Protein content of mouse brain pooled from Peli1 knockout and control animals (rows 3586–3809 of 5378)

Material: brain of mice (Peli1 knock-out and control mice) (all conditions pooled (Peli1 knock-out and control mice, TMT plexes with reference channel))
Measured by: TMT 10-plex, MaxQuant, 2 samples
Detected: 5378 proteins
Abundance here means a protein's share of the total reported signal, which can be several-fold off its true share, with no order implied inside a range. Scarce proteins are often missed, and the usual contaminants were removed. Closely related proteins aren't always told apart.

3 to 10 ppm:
Abcd2 (ATP-binding cassette sub-family D member 2); Abhd17b (Alpha/beta hydrolase domain-containing protein 17B); Abraxas2 (BRISC complex subunit Abraxas 2); Aftph (Aftiphilin); Agtpbp1 (Cytosolic carboxypeptidase 1); Akap8l (A-kinase anchor protein 8-like); Akr1b8 (Aldose reductase-related protein 2); Aktip (AKT-interacting protein); Amt (Aminomethyltransferase, mitochondrial); Anapc5 (Anaphase-promoting complex subunit 5); Ankh (Mineralization regulator ANKH); Ankrd13d (Ankyrin repeat domain-containing protein 13D); Ankrd46 (Ankyrin repeat domain-containing protein 46); Ap3b1 (AP-3 complex subunit beta-1); Ap3m1 (AP-3 complex subunit mu-1); Apc (Adenomatous polyposis coli protein); Aplp2 (Amyloid beta precursor like protein 2); Atrx (Transcriptional regulator ATRX); Baiap3 (BAI1-associated protein 3); Bckdhb (2-oxoisovalerate dehydrogenase subunit beta, mitochondrial); Bmpr2 (Bone morphogenetic protein receptor type-2); Brcc3 (Lys-63-specific deubiquitinase BRCC36); C1ql3 (Complement C1q-like protein 3); Ca14 (Carbonic anhydrase 14); Camlg (Guided entry of tail-anchored proteins factor CAMLG); Caskin2 (Caskin-2); Castor2 (Cytosolic arginine sensor for mTORC1 subunit 2); Cbs (Cystathionine beta-synthase); Ccar1 (Cell division cycle and apoptosis regulator protein 1); Ccdc85a (Coiled-coil domain-containing protein 85A).
Cd99l2 (CD99 antigen-like protein 2); Cds1 (Phosphatidate cytidylyltransferase 1); Cep41 (Centrosomal protein of 41 kDa); Chat (Choline O-acetyltransferase); Ciao1 (Probable cytosolic iron-sulfur protein assembly protein CIAO1); Cldn10 (Claudin-10); Cmc2 (COX assembly mitochondrial protein 2 homolog); Cntnap4 (Contactin-associated protein-like 4); Col4a2 (Collagen alpha-2(IV) chain); Cox7a2l (Cytochrome c oxidase subunit 7A2-like, mitochondrial); Cpd (Carboxypeptidase D); Crtc1 (CREB-regulated transcription coactivator 1); Dcun1d2 (DCN1-like protein 2); Dglucy (D-glutamate cyclase, mitochondrial); Dhx57 (Putative ATP-dependent RNA helicase DHX57); Dmac1 (Distal membrane-arm assembly complex protein 1); Dnajc10 (DnaJ homolog subfamily C member 10); Dpm3 (Dolichol-phosphate mannosyltransferase subunit 3); Dynlt3 (Dynein light chain Tctex-type 3); Eefsec (Selenocysteine-specific elongation factor); Efnb2 (Ephrin-B2); Elavl2 (ELAV-like protein 2); Emc10 (ER membrane protein complex subunit 10); Emc3 (ER membrane protein complex subunit 3); Eml4 (Echinoderm microtubule-associated protein-like 4); Eny2 (Transcription and mRNA export factor ENY2); Ephb2 (Ephrin type-B receptor 2); Erlec1 (Endoplasmic reticulum lectin 1); Fads2 (Acyl-CoA 6-desaturase); Faf1 (FAS-associated factor 1).
Fam210a (Protein FAM210A); Fcsk (L-fucose kinase); Fhit (Bis(5'-adenosyl)-triphosphatase); Fkbp1b (Peptidyl-prolyl cis-trans isomerase FKBP1B); Frmd4a (FERM domain-containing protein 4A); Gadd45gip1 (Large ribosomal subunit protein mL64); Ghitm (Growth hormone-inducible transmembrane protein); Gigyf2 (GRB10-interacting GYF protein 2); Gjc3 (Gap junction gamma-3 protein); Gramd1b (Protein Aster-B); Gsg1l (Germ cell-specific gene 1-like protein); Gys1 (Glycogen [starch] synthase, muscle); Hm13 (Signal peptide peptidase); Hscb (Iron-sulfur cluster co-chaperone protein HscB); Inpp5j (Phosphatidylinositol 4,5-bisphosphate 5-phosphatase A); Ipo11 (Importin-11); Iqcb1 (IQ calmodulin-binding motif-containing protein 1); Isg15 (Ubiquitin-like protein ISG15); Itgam (Integrin alpha-M); Jakmip1 (Janus kinase and microtubule-interacting protein 1); Jcad (Junctional cadherin 5-associated protein); Jph3 (Junctophilin-3); Kcmf1 (E3 ubiquitin-protein ligase KCMF1); Kcna6 (Potassium voltage-gated channel subfamily A member 6); Kcnd3 (A-type voltage-gated potassium channel KCND3); Kcnq5 (Potassium voltage-gated channel subfamily KQT member 5); Kif3c (Kinesin-like protein KIF3C); Kirrel3 (Kin of IRRE-like protein 3); Lama4 (Laminin subunit alpha-4); Lamtor2 (Ragulator complex protein LAMTOR2).
Lclat1 (Lysocardiolipin acyltransferase 1); Lmtk2 (Serine/threonine-protein kinase LMTK2); Lrba (Lipopolysaccharide-responsive and beige-like anchor protein); Lrfn4 (Leucine-rich repeat and fibronectin type-III domain-containing protein 4); Lrrc4c (Leucine-rich repeat-containing protein 4C); Lsm3 (U6 snRNA-associated Sm-like protein LSm3); Luzp1 (Leucine zipper protein 1); Maea (E3 ubiquitin-protein transferase MAEA); Map3k10 (Mitogen-activated protein kinase kinase kinase 10); Mark4 (MAP/microtubule affinity-regulating kinase 4); Mbd3 (Methyl-CpG-binding domain protein 3); Mbnl2/Mbnl1 (Muscleblind-like protein 2); Mia2 (Melanoma inhibitory activity protein 2); Miga1 (Mitoguardin 1); Mms19 (MMS19 nucleotide excision repair protein homolog); Mob1a/Mob1b (MOB kinase activator 1A); Mob2 (MOB kinase activator 2); Mpdu1 (Mannose-P-dolichol utilization defect 1 protein); Mrpl10 (Large ribosomal subunit protein uL10m); Mrpl21 (Large ribosomal subunit protein bL21m); Mrps28 (Small ribosomal subunit protein bS1m); Mrps5 (Small ribosomal subunit protein uS5m); Mta2 (Metastasis-associated protein MTA2); Mtmr12 (Myotubularin-related protein 12); Mtres1 (Mitochondrial transcription rescue factor 1); Mvb12b (Multivesicular body subunit 12B); Mydgf (Myeloid-derived growth factor); Myg1 (MYG1 exonuclease); Naa10 (N-alpha-acetyltransferase 10); Nanp (N-acylneuraminate-9-phosphatase).
Nell2 (Protein kinase C-binding protein NELL2); Nenf (Neudesin); Nid2 (Nidogen-2); Ntrk3 (NT-3 growth factor receptor); Nub1 (NEDD8 ultimate buster 1); Nxf1 (Nuclear RNA export factor 1); Osbpl6 (Oxysterol-binding protein-related protein 6); Otud6b (Deubiquitinase OTUD6B); Pank1/Pank3 (Pantothenate kinase 1); Pde7b (3',5'-cyclic-AMP phosphodiesterase 7B); Phf5a (PHD finger-like domain-containing protein 5A); Phospho1 (Phosphoethanolamine/phosphocholine phosphatase); Pigt (GPI-anchor transamidase component PIGT); Plcd4 (1-phosphatidylinositol 4,5-bisphosphate phosphodiesterase delta-4); Plekhg5 (Pleckstrin homology domain-containing family G member 5); Plg (Plasminogen); Plppr3 (Phospholipid phosphatase-related protein type 3); Pnkd (Probable thioesterase PNKD); Poglut1 (Protein O-glucosyltransferase 1); Polr2a (DNA-directed RNA polymerase II subunit RPB1); Polr2b (DNA-directed RNA polymerase II subunit RPB2); Ppig (Peptidyl-prolyl cis-trans isomerase G); Ppih (Peptidyl-prolyl cis-trans isomerase H); Ppil4 (Peptidyl-prolyl cis-trans isomerase-like 4); Ppp2r5b (Serine/threonine-protein phosphatase 2A 56 kDa regulatory subunit beta isoform); Prkaa2 (5'-AMP-activated protein kinase catalytic subunit alpha-2); Prkcz (Protein kinase C zeta type); Prpf6 (Pre-mRNA-processing factor 6); Prrc1 (Protein PRRC1); Psd2 (PH and SEC7 domain-containing protein 2).
Ptprt (Receptor-type tyrosine-protein phosphatase T); Rabepk (Rab9 effector protein with kelch motifs); Rac3 (Ras-related C3 botulinum toxin substrate 3); Rad23a (UV excision repair protein RAD23 homolog A); Rars2 (Probable arginine--tRNA ligase, mitochondrial); Rbfox1/Rbfox2 (RNA binding protein fox-1 homolog 1); Rbm26 (RNA-binding protein 26); Rgs12 (Regulator of G-protein signaling 12); Rims2 (Regulating synaptic membrane exocytosis protein 2); Rock1 (Rho-associated protein kinase 1); Rprd1a (Regulation of nuclear pre-mRNA domain-containing protein 1A); Rps6ka1 (Ribosomal protein S6 kinase alpha-1); Sardh (Sarcosine dehydrogenase, mitochondrial); Sars2 (Serine--tRNA ligase, mitochondrial); Scpep1 (Retinoid-inducible serine carboxypeptidase); Scrg1 (Scrapie-responsive protein 1); Sec63 (Translocation protein SEC63 homolog); Sel1l (Protein sel-1 homolog 1); Sephs1 (Selenide, water dikinase 1); Serinc1 (Serine incorporator 1); Serinc5 (Serine incorporator 5); Serpinc1 (Antithrombin-III); Shc3 (SHC-transforming protein 3); Sirt3 (NAD-dependent protein deacetylase sirtuin-3); Slc12a9 (Solute carrier family 12 member 9); Slc14a1 (Urea transporter 1); Slc24a3 (Sodium/potassium/calcium exchanger 3); Slc25a15 (Mitochondrial ornithine transporter 1); Slc5a7 (High affinity choline transporter 1); Smarce1 (SWI/SNF-related matrix-associated actin-dependent regulator of chromatin subfamily E member 1).
Snrpf (Small nuclear ribonucleoprotein F); Snrpg (Small nuclear ribonucleoprotein G); Snw1 (SNW domain-containing protein 1); Son (Protein SON); Sos2 (Son of sevenless homolog 2); Spata2l (Spermatogenesis-associated protein 2-like protein); Spin1 (Spindlin-1); Spock1 (Testican-1); Susd2 (Sushi domain-containing protein 2); Syt6 (Synaptotagmin-6); Tax1bp1 (Tax1-binding protein 1 homolog); Tcaf1 (TRPM8 channel-associated factor 1); Tdrkh (Tudor and KH domain-containing protein); Tenm2 (Teneurin-2); Tex2 (Testis-expressed protein 2); Timp2 (Metalloproteinase inhibitor 2); Tmcc1 (Transmembrane and coiled-coil domains protein 1); Tmed5 (Transmembrane emp24 domain-containing protein 5); Tmem109 (Voltage-gated monoatomic cation channel TMEM109); Tmem201 (Transmembrane protein 201); Tmem50b (Transmembrane protein 50B); Tnpo1 (Transportin-1); Tor1aip1 (Torsin-1A-interacting protein 1); Ttbk1 (Tau-tubulin kinase 1); Tyro3 (Tyrosine-protein kinase receptor TYRO3); Ube2q1 (Ubiquitin-conjugating enzyme E2 Q1); Ubl3 (Ubiquitin-like protein 3); Ubl7 (Ubiquitin-like protein 7); Ubtf (Nucleolar transcription factor 1); Ubxn4 (UBX domain-containing protein 4).
Ufl1 (E3 UFM1-protein ligase 1); Ulk3 (Serine/threonine-protein kinase ULK3); Usp13 (Ubiquitin carboxyl-terminal hydrolase 13); Usp39 (Ubiquitin carboxyl-terminal hydrolase 39); Wdr18 (WD repeat-containing protein 18); Wdr45 (WD repeat domain phosphoinositide-interacting protein 4); Wwox (WW domain-containing oxidoreductase); Xpot (Exportin-T); Zc3h15 (Zinc finger CCCH domain-containing protein 15); Zdhhc5 (Palmitoyltransferase ZDHHC5); Znf512 (Zinc finger protein 512); Znf638 (Zinc finger protein 638); Zyg11b (Protein zyg-11 homolog B); Zyx (Zyxin).